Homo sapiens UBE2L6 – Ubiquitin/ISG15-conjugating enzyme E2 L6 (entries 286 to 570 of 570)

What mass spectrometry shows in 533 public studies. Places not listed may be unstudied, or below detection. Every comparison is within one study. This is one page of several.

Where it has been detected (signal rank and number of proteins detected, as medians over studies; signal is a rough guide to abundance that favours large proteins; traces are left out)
- HPNE cells	#3100 of 4900 (1 study)
- Burkitt lymphoma tumor	#3100 of 4900 (1 study)
- Huh7 cells (Homo sapiens with Severe acute respiratory syndrome coronavirus 2)	#2900 of 4200 (1 study)
- bile duct	#3000 of 4600 (1 study)
- CD34+ hematopoietic stem/progenitor cells	#3700 of 7000 (1 study)
- SUM159PT cells	#3500 of 6000 (4 studies, 710 to 4600)
- iPSC-derived myoblasts	#3400 of 5700 (1 study)
- iPSC-derived macrophages	#3300 of 5300 (3 studies, 1600 to 4300)
- blood neutrophils	#3000 of 4300 (2 studies, 2800 to 3100)
- KYSE-270 cells	#4100 of 8300 (1 study)
- cerebral organoids	#3800 of 6800 (3 studies, 3600 to 4700)
- SW480 cells	#4300 of 8800 (2 studies)
- Kasumi-1 cells	#3300 of 5200 (2 studies, 2700 to 3900)
- HFFF-TERT fibroblasts	#3800 of 6900 (2 studies, 3800 to 3900)
- iPSC-derived astrocytes (Homo sapiens with JC polyomavirus)	#4000 of 7600 (1 study)
- embryonic stem cells	#4400 of 8900 (3 studies, 4100 to 5000)
- DKFZ-BT66 cells	#3500 of 5700 (1 study)
- placenta barrier model	#3900 of 7000 (1 study)
- Caco-2 cells (Homo sapiens with Severe acute respiratory syndrome coronavirus 2)	#3300 of 4900 (1 study)
- tumor pericytes	#3500 of 5600 (1 study)
- OVCAR-3 cells	#4400 of 8700 (2 studies, 3700 to 5000)
- MelJuSo cells	#3800 of 6700 (1 study)
- OVSAHO cells	#3300 of 5000 (1 study)
- OVCAR-8 cells	#3700 of 6000 (1 study)
- BT40 cells	#3200 of 4600 (1 study)
- HepG2 cells	#4200 of 7700 (7 studies, 1900 to 5300)
- HUVEC-CS cells	#3700 of 5900 (1 study)
- HCT116 cells	#3900 of 6600 (6 studies, 3400 to 5700)
- NALM-6 cells	#4300 of 8100 (1 study)
- iPSC-derived cardiomyocytes	#3800 of 6200 (3 studies, 2800 to 3900)
- colorectal adenoma	#3500 of 5200 (2 studies, 3400 to 3500)
- jejunal mucosa	#3800 of 6400 (1 study)
- induced neurons	#4200 of 7600 (3 studies, 4000 to 4800)
- SKOV3-IP1 cells	#3900 of 6300 (1 study)
- MCF-7 cells	#4100 of 7200 (9 studies, middle half 3400 to 4700)
- medulloblastoma tumor	#4400 of 8300 (1 study)
- jejunal enteroids	#4000 of 6700 (1 study)
- ML-2 cells	#3700 of 5800 (1 study)
- colorectal cancer organoids	#4000 of 6400 (1 study)
- OCI-AML5 cells	#3800 of 5900 (1 study)
- COR-L24 cells	#4600 of 8500 (1 study)
- peripheral blood AML blasts	#3700 of 5500 (1 study)
- AC16 cells	#4000 of 6500 (2 studies, 3800 to 4300)
- Huh7 cells	#4500 of 8200 (5 studies, 2300 to 6300)
- MD55A3 cells	#4400 of 7700 (1 study)
- A549-ACE2 cells	#3800 of 5700 (1 study)
- A549 cells (Homo sapiens with Simian adenovirus Y25 with Severe acute respiratory syndrome coronavirus 2)	#4100 of 6400 (1 study)
- SKM-1 cells	#3900 of 6000 (1 study)
- JHOC-5 cells	#4200 of 6900 (2 studies, 3300 to 5100)
- liver spheroids	#4000 of 5900 (1 study)
- Hep3B2.1-7 cells	#4200 of 6600 (1 study)
- exocrine pancreas	#4300 of 6700 (1 study)
- pancreatic islets	#4400 of 6900 (1 study)
- induced pluripotent stem cells	#4700 of 7900 (9 studies, middle half 4400 to 5100)
- BT-549 cells	#4500 of 7000 (1 study)
- HT-1080 cells	#4900 of 8200 (3 studies, 2500 to 5000)
- renal proximal tubular epithelial cells	#4300 of 6400 (1 study)
- embryoid bodies	#5400 of 9500 (1 study)
- cancer cell lines	#4600 of 6900 (2 studies, 4400 to 4800)
- iPSC-derived cardiac cells	#4600 of 6800 (1 study)
- HFFF2 cells	#4600 of 6700 (1 study)
- iPSC-derived retinal pigment epithelium	#4900 of 7600 (1 study)
- HAP1 cells	#4800 of 7000 (3 studies, 2500 to 6000)
- HEK293T cells	#5300 of 8500 (3 studies, 3800 to 5800)
- HEK293 cells	#5900 of 9300 (2 studies, 4100 to 7600)
- LS1034 cells	#5400 of 7900 (1 study)
- cultured cancer cells	#5600 of 8300 (1 study)
- PANC-1 cells	#5800 of 8600 (1 study)
- SNU-C5 cells (Homo sapiens with Escherichia coli)	#6100 of 9100 (1 study)
- LS180 cells	#7100 of 11000 (1 study)
- 1321N1 cells	#7400 of 11000 (1 study)

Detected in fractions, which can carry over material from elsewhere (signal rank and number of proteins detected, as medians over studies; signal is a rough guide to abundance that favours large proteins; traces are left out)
- P493-6 cells, membranes	#780 of 2700 (1 study)
- KG-1a cells, SMA-resistant membranes	#770 of 2700 (1 study)
- pancreatic cancer cell lines, cell surface	#980 of 3600 (1 study)
- fibroblasts, cytosol (Homo sapiens with Murine respirovirus)	#1600 of 5900 (1 study)
- engineered vascular tissue, ECM-enriched extract (guanidine)	#1900 of 7800 (1 study)
- engineered vascular tissue, soluble extract	#2300 of 8100 (1 study)

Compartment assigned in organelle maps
- cytosol	U2OS cells, SGBS preadipocytes, CFBE41o- cells

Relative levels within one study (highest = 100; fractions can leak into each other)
- haematopoietic and lymphoid cancer cell lines 100, autonomic ganglia cancer cell lines 59, pleura cancer cell lines 47, breast cancer cell lines 37, down to endometrium cancer cell lines 14
- HCC1187 cells 100, HCC1937 cells 54, HCC70 cells 37, BT-549 cells 34, down to MCF7 cells 13
- HCC38 cells 100, T47D cells 96, SUM149PT cells 83, BT-20 cells 63, down to CAL-51 cells 24
- HCC1937 cells 100, MDA-MB-468 cells 49, SUM185PE cells 36, MDA-MB-231 cells 35, down to HCC2157 cells 13
- SET-2 cells 100, KG-1a cells 97, KG-1 cells 46, RS4;11 cells 38, down to MV4-11 cells 4
- SK-MEL-3 cells 100, G-361 cells 27, A375 cells 24, SH-4 cells 19, down to SK-MEL-1 cells 8
- foreskin fibroblasts 100, embryonic stem cells 13
- SK-N-AS cells 100, Jurkat cells 95, CAL-33 cells 50, HEK293T cells 8
- stromal vascular fraction 100, white adipose tissue 43
- HLF cells 100, Huh7 cells 77, SNU-387 cells 69, HLE cells 62, down to PLC/PRF/5 cells 11
- A431 cells 100, Jurkat cells 38, NCI-H1975 cells 33, NCI-H2030 cells 23, down to K562 cells 13
- Panc 10.05 cells 100, SW1990 cells 49, MIA PaCa-2 cells 44, PANC-1 cells 12, down to AsPC-1 cells 4
- A2780 cells 100, CaOV3 cells 44, NIH:OVCAR-3 cells 37, KURAMOCHI cells 31, down to SK-OV-3 cells 20
- reticulocytes 100, bone marrow reticulocytes 30
- fractions of neural stem cells: cytosol 100, whole 88, nucleus 22
- MOLM-16 cells 100, NOMO-1 cells 78, K562 cells 13

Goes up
- human A549 cells | PR8 wild-type influenza A virus infection vs mock | 2.1× (n=6)
- human A549 cells | NS1 G184R vs NS1 G184 virus (F103/M106 background) | 2.4× (n=6)
- human A549 cells | NS1 G184R vs NS1 G184 virus (dsRNA-binding mutant, F103/M106 background) | 6× (n=6)
- human A549 cells with doxycycline-induced expression of a V5-tagged protein | interferon alpha (500 U/mL, 16 h) vs untreated, in eGFP-expressing cells | quantified only in eGFP IFN (n=3)
- human A549 cells | influenza A virus infection (18 h) vs mock | 1.5× (n=3)
- human A549 lung epithelial cells carrying an ISG15-promoter Renilla reporter (AIR cells) | wild-type IFN-beta 1x vs mock | 3.3× (n=3)
- human A549 lung epithelial cells carrying an ISG15-promoter Renilla reporter (AIR cells) | wild-type IFN-beta 10x vs mock | 14× (n=3)
- human A549 lung epithelial cells carrying an ISG15-promoter Renilla reporter (AIR cells) | IFN-beta deltaS13 1x vs mock | 12× (n=3)
- human A549 lung epithelial cells carrying an ISG15-promoter Renilla reporter (AIR cells) | IFN-beta deltaS13 10x vs mock | 22× (n=3)
- human A549 lung epithelial cells carrying an ISG15-promoter Renilla reporter (AIR cells) | IFN-beta deltaS13 vs wild-type IFN-beta, both at 1x dose | 3.7× (n=3)
- human stem cell-derived lung alveolar type II epithelial cells | nsp15 H235A EndoU mutant vs wild-type SARS-CoV-2 (48 h) | 3.5× (n=3)
- human stem cell-derived lung alveolar type II epithelial cells | nsp15 H235A EndoU mutant vs wild-type SARS-CoV-2 (72 h) | 6.6× (n=3)
- human stem cell-derived lung alveolar type II epithelial cells | nsp15 K290A EndoU mutant vs wild-type SARS-CoV-2 (72 h) | 7.9× (n=3)
- human acute myeloid leukaemia cells | TGS1 knockdown vs control shRNA | 1.7× (n=3)
- cultured human aortic endothelial cells | interferon gamma vs untreated | 5.5× (n=2)
- purified blood neutrophil granulocytes from humans | chronic granulomatous disease vs healthy | 2.7× (n=5)
- human blood outgrowth endothelial cells grown in culture | interferon gamma vs untreated | 4.9× (n=3)
- high-abundance-protein-depleted serum from adult humans | COVID-19 patients vs healthy controls | 1.7× (n=7)
- concentrated conditioned medium of human bone marrow-derived multipotent stromal cells cultured in serum-free medium | CHIR99021 plus IFN-gamma vs untreated | 2.1× (n=4)
- cultured human brain endothelial cells | interferon gamma vs untreated | 6.4× (n=3)
- surgically resected breast tissue from patients with triple-negative breast cancer | triple-negative breast tumor vs matched adjacent non-tumor tissue | 2.4× (n=9)
- human BT-549 breast cancer cells vs human MCF-10A breast epithelial cells | BT-549 triple-negative breast cancer cells vs non-tumorigenic MCF-10A cells | 3× (n=9)
- human Caco-2 cells | TNFa-mix vs untreated | quantified only in TNFa-mix (n=6)
- human Calu-3 lung adenocarcinoma cells | ancestral SARS-CoV-2 (3 days) vs UV-inactivated ancestral virus | 3× (n=3)
- human Calu-3 lung adenocarcinoma cells | ancestral SARS-CoV-2 (3 days) vs not infected | 3.2× (n=3)
- human Calu-3 lung adenocarcinoma cells | alpha variant SARS-CoV-2 (3 days) vs not infected | 3.1× (n=3)
- human Calu-3 lung adenocarcinoma cells | ancestral SARS-CoV-2 (7 days) vs UV-inactivated ancestral virus | 1.7× (n=3); this study has 2 more such comparisons
- primary human CD4 T cells | 100 U interferon-beta vs vehicle at time point 7 | 2.3× (n=4)
- primary human CD4 T cells | 1000 U interferon-beta vs vehicle at time point 7 | 1.8× (n=4)
- colorectal cancer patient-derived organoid cells expanded in culture | interferon gamma (600 ng/ml, 48 h) vs DMSO vehicle control | 60× (n=3)
- 10-week cortical organoids differentiated from human induced pluripotent stem cells vs human induced pluripotent stem cells (UCLiOO017-A-1 line) | cortical organoids (IDMA medium) vs undifferentiated iPSCs | quantified only in IDMA organoid (n=3)
- 10-week cortical organoids differentiated from human induced pluripotent stem cells vs human induced pluripotent stem cells (UCLiOO017-A-1 line) | cortical organoids (BrainPhys medium) vs undifferentiated iPSCs | quantified only in BrainPhys organoid (n=3)
- pan-cytokeratin-positive keratinocytes laser-microdissected from FFPE skin biopsies of people | DRESS vs healthy skin | 2× (n=5)
- pan-cytokeratin-positive keratinocytes laser-microdissected from FFPE skin biopsies of people | toxic epidermal necrolysis vs healthy skin | 3.2× (n=5)
- laser-microdissected epithelial cells from human fallopian tube lesions and high-grade serous carcinoma | invasive carcinoma vs FOXJ1-negative epithelium | 1.7× (n=6)
- human fibroblast cells | Sendai virus (8 h) vs uninfected | 1.4× (n=2)
- human gingival fibroblasts cultured in vitro | HSV-1 infection 36 h vs 0 h | 1.9× (n=3)
- human gingival fibroblasts cultured in vitro | HSV-1 infection 48 h vs 0 h | 2.3× (n=3)
- human gingival fibroblasts cultured in vitro | HSV-1 infection 72 h vs 0 h | 2.4× (n=3)
- human HaCaT keratinocyte cell pellets | IL-1β vs vehicle control | 3.2× (n=5)
- human HAP1 cells | USP18 knockout vs wild type, both treated with IFN | 8.7× (n=3)
- human HAP1 cells | IFNα2a vs untreated, in USP18 knockout | quantified only in KO + IFN (n=3)
- human HAP1 wild-type cells | IFNγ vs untreated | 5.1× (n=3)
- human HAP1 TAP2 knockout cells | IFNγ vs untreated, in TAP2 knockout cells | 5.3× (n=3)
- human HEK293 cells | AOX expression in COX6B1 knockout vs COX6B1 knockout | 2.9× (n=3)
- human HEK293 cells | ATP5F1B knockout vs wild type | quantified only in ATP5F1B KO (n=3)
- human HEK293T cells | chronic heat stress 39 °C for 4 days vs 37 °C, Hsp90β knockout | 1.6× (n=3)
- human HFF-1 foreskin fibroblasts | HCMV infection (72 h) vs mock, in wild-type cells | 2.7× (n=4)
- human HFF-1 foreskin fibroblasts | HCMV infection (48 h) vs mock, in ZAP knockout cells | 9.2× (n=4)
- human HFF-1 foreskin fibroblasts | HCMV infection (72 h) vs mock, in ZAP knockout cells | 3.4× (n=4)
- human HL-60 acute myeloid leukemia cells | venetoclax-azacitidine resistant subline vs parental | 2.3× (n=4)
- secreted proteins in serum-free conditioned medium of human HS-5 bone marrow stromal cells | LYN knockout vs wild type | quantified only in LYN KO (n=3)
- human Huh7 hepatoma cells | MERS-CoV infection (24 h) vs mock | 2.1× (n=3)
- cultured human umbilical vein endothelial cells | interferon gamma vs untreated | 4.1× (n=3)
- proliferative early-passage human IMR90 lung fibroblasts | Inflachromene (5 days) vs untreated | 1.6× (n=3)
- proliferative early-passage human IMR90 lung fibroblasts | serum starvation (0.01% FBS, 1 day) vs complete medium | 1.5× (n=3)
- human IMR90 lung fibroblasts | replicative senescence vs proliferative cells | 1.5× (n=4)
- H9 human embryonic stem cells differentiating into induced neurons by NGN2 induction | day 4 vs day 0 of neuronal differentiation | 2.9× (n=2)
- H9 human embryonic stem cells differentiating into induced neurons by NGN2 induction | day 6 vs day 0 of neuronal differentiation | 3.5× (n=2)
- H9 human embryonic stem cells differentiating into induced neurons by NGN2 induction | day 8 vs day 0 of neuronal differentiation | 3.1× (n=2)
- H9 human embryonic stem cells differentiating into induced neurons by NGN2 induction | day 10 vs day 0 of neuronal differentiation | 3.4× (n=2)
- H9 human embryonic stem cells differentiating into induced neurons by NGN2 induction | day 12 vs day 0 of neuronal differentiation | 3.2× (n=2)
- human iPSC-derived NGN2-induced glial-free excitatory neurons (igNeurons) differentiated from iPSCs | 9 days of differentiation vs undifferentiated iPSCs | 2.5× (n=3)
- human iPSC-derived cells carrying doxycycline-inducible NGN2, cultured feeder-free | day 7 of neuronal induction vs undifferentiated iPSCs | 3.3× (n=3)
- human iPSC-derived cells carrying doxycycline-inducible NGN2, cultured feeder-free | day 14 of neuronal induction vs undifferentiated iPSCs | 3.1× (n=3)
- laser-microdissected inner epidermis (excluding stratum corneum) of human skin biopsies | lesional vs non-lesional skin of psoriasis patients | 4.2× (n=8)
- laser-microdissected inner epidermis (excluding stratum corneum) of human skin biopsies | lesional psoriasis skin vs healthy control skin | 4.2× (n=8)
- human induced pluripotent stem cells differentiated into keratinocytes in culture | passage 0 vs day 17 of differentiation | 3× (n=5)
- macrophages differentiated from human induced pluripotent stem cells | IFNγ plus LPS (48 h) vs untreated | 2.1× (n=3)
- human iPSC-derived macrophages (KOLF2 line) differentiated in culture | LPS (24 h) vs unstimulated | 1.8× (n=3)
- human KOLF2.1J iPSCs differentiated into neurons in culture | day 3 of neuronal differentiation vs undifferentiated iPSCs | 1.7× (n=5)
- human KOLF2.1J iPSCs differentiated into neurons in culture | day 7 of neuronal differentiation vs undifferentiated iPSCs | 2.2× (n=5)
- human KOLF2.1J iPSCs differentiated into neurons in culture | day 10 of neuronal differentiation vs undifferentiated iPSCs | 2.4× (n=5)
- human KOLF2.1J iPSCs differentiated into neurons in culture | day 14 of neuronal differentiation vs undifferentiated iPSCs | 2.1× (n=5)
- human KOLF2.1J iPSCs differentiated into neurons in culture | day 21 of neuronal differentiation vs undifferentiated iPSCs | 1.5× (n=5)
- human NGN3-inducible iPSC-derived neurons (NGN3m line) differentiated in culture | day 3 vs day 0 of doxycycline-induced NGN3 differentiation | 2.7× (n=3)
- human NGN3-inducible iPSC-derived neurons (NGN3m line) differentiated in culture | day 5 vs day 0 of doxycycline-induced NGN3 differentiation | 2.2× (n=3)
- human jejunal enteroids derived from adult stem cells | apical-out suspension culture vs Matrigel culture, both in differentiation medium for 6 days | 2.2× (n=4)
- human JeKo-1 mantle cell lymphoma cells with CRISPR activation | CTL019 CAR-T cells (3 days) vs no CAR-T cells, non-targeting control | 3.4× (n=3)
- human K562 cells stably transduced with a lentiviral vector | LIN28A overexpression vs empty vector | 1.6× (n=3)
- fresh-frozen tumour tissue from patients with liver or bile duct cancers | hepatocellular carcinoma vs intrahepatic cholangiocarcinoma on normal liver | 3× (n=6)
- liver tissue of adults | autoimmune hepatitis vs metabolic dysfunction-associated steatotic liver disease | 1.6× (n=15)
- cultured human liver endothelial cells | interferon gamma vs untreated | 4.2× (n=3)
- human LM3 hepatocellular carcinoma cells | MALAT1 knockdown vs negative control | quantified only in MALAT1 knockdown (n=3)
- human LUHMES cells differentiated towards neurons in culture | day 15 of differentiation vs day 0, wild type | 3.7× (n=3)
- surgically resected lung tissue from lung adenocarcinoma patients | lung adenocarcinoma vs matched adjacent normal lung | 6.6× (n=22)
- cultured human lung endothelial cells | interferon gamma vs untreated | 5× (n=3)
- human MCF10A cells | TGF-β1 (10 days) vs untreated | 1.5× (n=2)
- human MD55A3 melanoma cells | IFNγ (250 U/ml, 48 h) vs untreated | 6.3× (n=2)
- human MDA-MB-231 breast cancer cells | palbociclib (7 days) vs DMSO, in serum-containing medium | 1.6× (n=2)
- human MDA-MB-231 breast cancer cells | palbociclib (7 days) vs DMSO, serum-free medium for the last 24 h | 1.4× (n=3)
- human MDA-MB-231 breast cancer cells vs human MCF-10A breast epithelial cells | MDA-MB-231 triple-negative breast cancer cells vs non-tumorigenic MCF-10A cells | 7.5× (n=9)
- human MDA-MB-231 triple-negative breast cancer cells | radioresistant vs parental (radiosensitive) | 2.3× (n=3)
- WHO grade I meningioma tumour tissue from patients | formalin-fixed paraffin-embedded vs fresh frozen preservation | 1.6× (n=8)
- human MHH-ES-1 Ewing sarcoma cells with doxycycline-inducible EWSR1-FLI1 shRNA | doxycycline-induced EWSR1-FLI1 knockdown vs untreated | 2.7× (n=3)
- CD14+ monocytes purified from human peripheral blood and cultured 4 h in RPMI with 5% FCS | LPS (100 ng/ml, 4 h) vs unstimulated | 4.2× (n=5)
- in vitro polarized macrophages derived from blood monocytes of healthy donors | M1 polarization (LPS + IFN-gamma) vs M2 polarization (IL-4 + IL-13) | 3.2× (n=3)
- primary human nasal epithelial cells differentiated at air-liquid interface | SARS-CoV-2 infection (72 h) vs mock infection | 2.1× (n=6)
- human NCI-H1944 lung adenocarcinoma cells | IFN-γ (24 h) vs no IFN-γ, both with negative control siRNA | 3.9× (n=3)
- human NCI-H1944 lung adenocarcinoma cells | IFN-γ (48 h) vs no IFN-γ, both with negative control siRNA | 3.7× (n=3)
- human NCI-H1944 lung adenocarcinoma cells | IFN-γ (24 h) vs no IFN-γ, both with PTP4A1 siRNA | 3.3× (n=3)
- human NCI-H1944 lung adenocarcinoma cells | IFN-γ (48 h) vs no IFN-γ, both with PTP4A1 siRNA | 3.2× (n=3)
- human PANC-1 pancreatic cancer cells | RMC-7977 (168 h) vs DMSO | 1.7× (n=3)
- human pancreatic ductal adenocarcinoma cells | sotorasib (3 days) vs DMSO | 1.5× (n=3)
- human PC3 prostate cancer cells vs human RWPE-1 benign prostate epithelial cells | PC3 prostate cancer cells vs benign RWPE-1 cells, both in MEM | 2.1× (n=3)
- human RC-K8 lymphoma cell clones | ZNF217 knockout vs wild type | 5× (n=4)
- in vitro differentiated human SGBS adipocytes | 10 µM TBBPA vs DMSO (8 days) | 2.2× (n=4)
- in vitro differentiated human SGBS adipocytes | 10 µM TCBPA vs DMSO (8 days) | 2.2× (n=4)
- human SH-SY5Y neuroblastoma cells | retinoic acid then retinoic acid plus TPA in 10% FBS for 6 days vs undifferentiated | 2.6× (n=3)
- human SH-SY5Y neuroblastoma cells | retinoic acid then retinoic acid plus TPA in 3% FBS for 6 days vs undifferentiated | 2.3× (n=3)
- human SH-SY5Y neuroblastoma cells | differentiation for 10 days vs undifferentiated, wild type | 2× (n=3)
- human SK-N-SH neuroblastoma cells | Japanese encephalitis virus infection vs mock | 3× (n=3)
- human SKOV3-IP1 ovarian cancer cells | 500 nM decitabine vs untreated | 2.2× (n=3)
- human SNU-C5 colorectal cancer cells | IFNγ priming vs no priming, both infected with EPEC-0 for 2 h | 6.1× (n=2)
- human SNU-C5 colorectal cancer cells | IFNγ priming vs no priming, both infected with EPEC-1 for 2 h | 6× (n=2)
- human pluripotent stem cells differentiating into cerebral organoids | 4 days vs 0 min of differentiation | 1.5× (n=4)
- human THP-1 cells | Semliki Forest virus infection vs mock | 2.7× (n=4)
- human THP-1 monocytic cells | interferon alpha (10 ng/mL, 16 h) vs untreated | 2.7× (n=3)
- PMA-differentiated human THP-1 cells expressing dCas9-KRAB (CRISPRi) | LPS (100 ng/ml, 8 h) vs unstimulated | 2.9× (n=6)
- PMA-differentiated human THP-1 macrophages | heat-inactivated MVA (12 h) vs mock-infected (12 h) | 2.5× (n=2)
- human TOV-112D ovarian cancer cells treated with transfection reagent | tRNALeu(TAA) transfection vs no tRNA, both with 100 nM camptothecin | 3.8× (n=3)
- trophoblast organoids derived from human trophoblast stem cells | BAP1 overexpression vs control | quantified only in Organoid BAP1-OE (n=3)
- human U251 glioblastoma cells under continuous temozolomide treatment | temozolomide for 10 days vs untreated | 1.6× (n=5)
- human U251 glioblastoma cells under continuous temozolomide treatment | temozolomide for 13 days vs untreated | 1.5× (n=5)
- human U-2 OS osteosarcoma cells | IFN-γ (24 h) vs untreated control at 24 h | 14× (n=3)

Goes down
- human 22Rv1 prostate cancer cells vs human RWPE-1 benign prostate epithelial cells | 22Rv1 prostate cancer cells vs benign RWPE-1 cells, both in MEM | quantified only in RWPE-1 MEM (n=3)
- human A1847 ovarian cancer cells | dBET6-resistant vs parental | 6.2× (n=4)
- human A1847 ovarian cancer cells | thalidomide-degrader-resistant vs parental | 3.1× (n=4)
- human A375 melanoma cells | CR-1-31-B (10 nM, 36 h) vs DMSO | 1.6× (n=4)
- human bone marrow-derived mesenchymal stromal cells expanded in culture | adipogenic differentiation (14 days) vs undifferentiated | quantified only in MSC (n=5)
- human bone marrow reticulocytes vs human circulating reticulocytes isolated from peripheral blood | bone marrow (immature) reticulocytes vs circulating reticulocytes | 3.1× (n=4)
- primary human brain microvascular endothelial cells | paraquat (100 µM, 24 h) vs untreated | 2.4× (n=3)
- primary normal human bronchial epithelial cells (NHBE) grown in culture | SARS-CoV infection vs mock, both vehicle-treated | 1.8× (n=6)
- human CD4+ T cells infected in vitro with wild-type HIV-1 | tazemetostat vs DMSO, wild-type HIV-1 infection | 1.6× (n=6)
- cultured human cells (FamC set) | Torin plus ATR inhibitor vs Torin alone | 1.4× (n=4)
- patient-derived GNS166 glioma stem cells cultured as adherent neural stem cell cultures | 5 µM FRB44 vs untreated | 1.8× (n=4)
- human HEK293T cells | chronic heat stress 39 °C for 1 day vs 37 °C, wild type | 3.1× (n=3)
- human HEK293T cells | chronic heat stress 39 °C for 1 day vs 37 °C, Hsp90α knockout | 1.9× (n=3)
- immature hepatocytes (day 16 of differentiation) derived from human embryonic stem cells | HNF4A DNA-binding domain deletion vs wild type, at day 16 | quantified only in Day 16 WT (n=4)
- human HFFF-TERT fibroblasts | vaccinia virus 18 h vs 18 h mock | 1.3× (n=3)
- human HT-1080 cells | NCGC-6782 (1 µM, 24 h) vs DMSO | 1.6× (n=4)
- induced hepatocytes differentiated from human iPSCs in culture vs human induced pluripotent stem cells | induced hepatocytes vs iPSCs, both control | quantified only in iPSC control (n=5)
- human iPSC-derived NGN2-induced glial-free excitatory neurons (igNeurons) differentiated from iPSCs | day 15 vs day 9 of differentiation | 1.5× (n=3)
- human Ff-I01 iPSCs differentiated into hepatocyte-like cells in 2D culture | day 4 of differentiation vs day 0 iPSCs | 3.7× (n=2)
- human Ff-I01 iPSCs differentiated into hepatocyte-like cells in 2D culture | day 7 of differentiation vs day 0 iPSCs | 21× (n=3)
- human Ff-I01 iPSCs differentiated into hepatocyte-like cells in 2D culture | day 9 of differentiation vs day 0 iPSCs | 28× (n=3)
- human Ff-I01 iPSCs differentiated into hepatocyte-like cells in 2D culture | day 11 of differentiation vs day 0 iPSCs | 42× (n=3); this study has 3 more such comparisons
- iPSC-derived kidney organoids at day 20 of differentiation | hypoxia (1% O2, 48 h) vs normoxia at day 20 | 1.6× (n=4)
- human LNCaP prostate cancer cells vs human RWPE-1 benign prostate epithelial cells | LNCaP prostate cancer cells vs benign RWPE-1 cells, both in MEM | quantified only in RWPE-1 MEM (n=3)
- human LNCaP cells | compound T (48 h) vs DMSO | 1.5× (n=3)
- human macrophages cultured on type I collagen | M2a vs M1 polarization, both in 2D culture | 3.2× (n=2)
- human MCF7 breast cancer cells | co-culture with MDA-MB-231 cells (24 h, Transwell) vs culture alone | 1.4× (n=3)
- human MCF7 breast cancer cells | long-term estrogen-deprived (LTED) vs parental, both serum-starved and unstimulated | 3.2× (n=3)
- human MCF7 breast cancer cells | tamoxifen-resistant (TAMR) vs parental, both serum-starved and unstimulated | 2.2× (n=3)
- human MCF7 breast cancer cells | long-term estrogen-deprived (LTED) cells in their own estrogen-free medium vs parental cells in normal medium | 2.4× (n=3)
- human MCF7 breast cancer cells | tamoxifen-resistant (TAMR) cells with 4-hydroxytamoxifen vs parental cells in normal medium | 1.5× (n=3)
- human MCF7 breast cancer cells | long-term estrogen deprivation vs parental regular medium | 2.8× (n=3)
- human MDA-MB-231 breast cancer cells | Melbourne Medium vs conventional DMEM, both in 2D culture | 1.9× (n=4)
- primary human myotubes differentiated in culture from skeletal muscle myoblasts in serum-free medium | day 10 vs day 1 of differentiation, without IGF1 | 1.8× (n=4)
- pancreatic cells differentiated in vitro from human embryonic stem cell line HUES8 | day 59 duct-like organoids vs day 13 pancreatic progenitors | 1.7× (n=3)
- human PC3 cells | compound T (48 h) vs DMSO | 1.7× (n=3)
- human RWPE-1 benign prostate epithelial cells | KSFM vs MEM culture medium in RWPE-1 cells | 2.3× (n=3)
- human SU-DHL-6 diffuse large B cell lymphoma cells | DOT1L inhibitor plus EZH2 inhibitor vs DMSO | 1.6× (n=4)
- human SUM159 breast cancer cells | MZ1-resistant vs parental | 3.3× (n=4)
- human SW620 colorectal adenocarcinoma cells vs human SW480 colorectal adenocarcinoma cells | SW620 vs SW480 cells | 1.4× (n=3)
- human U-2 OS osteosarcoma cells | CPSF6 knockdown vs non-silencing control, both at 39 °C | 1.6× (n=4)
- human UM-Chor1 chordoma cells expressing Cas9 | TBXT-inhibiting DARPin D4 vs control DARPin E3_5, both with non-targeting sgRNA | 1.5× (n=3)

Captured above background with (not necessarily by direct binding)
- anti-FLAG pull-downs from human HEK Flp-In T-REx 293 cells | C-terminally FLAG-HA-tagged FAM98B pull-down vs parental cells without construct | 2.1× (n=3)
- streptavidin pull-downs of biotinylated proteins from human MCF-10A breast epithelial cells stably expressing BioID fusions | NEK5-BioID pull-down vs empty-vector BioID | quantified only in NEK5-BioID (n=3)
- anti-ISG15 immunoprecipitates from human MDA-MB-231 breast cancer cells | ISG15 pull-down in wild-type vs ISG15 knockout cells | quantified only in wild type (n=2)
- anti-ISG15 immunoprecipitates from human MDA-MB-231 breast cancer cells | ISG15 pull-down in wild-type vs UBE2L6 (UBC8) knockout cells | quantified only in wild type (n=2)
- streptavidin pull-downs of biotinylated proteins from human MRC-5/hTERT lung fibroblasts expressing TurboID fusions | STAT1-TurboID vs TurboID-GFP, no IFN-α2 | quantified only in STAT1 0 min (n=3)
- streptavidin pull-downs from human cells with doxycycline-induced NRAS Q61R expression after 14 days of senescence induction | 673A-MA probe pull-down vs DMSO no-probe control | 7.1× (n=4)
- anti-GFP pull-downs from human hTERT-RPE1 WDR34-knockout cells stably expressing GFP-tagged proteins | GFP-WDR34-Q158* pull-down vs GFP alone | 2.1× (n=2)
- anti-GFP pull-downs from human U2OS cells | GFP-VPS4a pull-down vs GFP control pull-down | quantified only in VPS4a bait (n=3)

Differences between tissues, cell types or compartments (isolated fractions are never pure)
- Homo sapiens | embryonal carcinoma cells vs foreskin fibroblasts | quantified only in Fibroblasts (n=3)
- Homo sapiens | primary adipocytes vs stromal vascular fraction | 9.3× lower (n=7)
- Homo sapiens CD4+ T cells | nucleus vs cytosol, resting cells | 3.1× lower (n=3)
- Homo sapiens CD4+ T cells | membrane/organelle fraction vs cytosol, resting cells | 3× lower (n=3)
- Homo sapiens | embryonic stem cells vs foreskin fibroblasts | 6.1× lower (n=3)
- Homo sapiens | HLE cells vs PH5CH hepatocytes | 2.3× higher (n=3)
- Homo sapiens iPSC-derived cortical neurons | neurites vs somata, wild-type ZNF804A | 2.1× higher (n=5)
- Homo sapiens | KURAMOCHI vs OVSAHO cells | 1.5× higher (n=6)
- human neural stem cells | nucleus vs whole cell input | 3.5× lower (n=4)
- human neural stem cells | nucleus vs cytosol | 3.8× lower (n=4)
- Homo sapiens | subacromial bursa vs supraspinatus tendon | 1.6× lower (n=7)
- Homo sapiens | fibroblast-like synoviocytes vs mesenchymal stromal cells | 2.3× higher (n=5)
- Homo sapiens trophectoderm stem cells | extracellular vesicles vs whole cell lysate | quantified only in EVs (n=6)
- Homo sapiens | whole adipose tissue vs stromal vascular fraction | 2.2× lower (n=7)

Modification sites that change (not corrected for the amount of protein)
- S26 phosphorylation (O14933): human retinal pigment epithelial cells | USP7 inhibitor (2 h) vs untreated | 3.1× higher (n=3)
- S26 phosphorylation (O14933): human retinal pigment epithelial cells | USP7 inhibitor (4 h) vs untreated | 3.4× higher (n=2)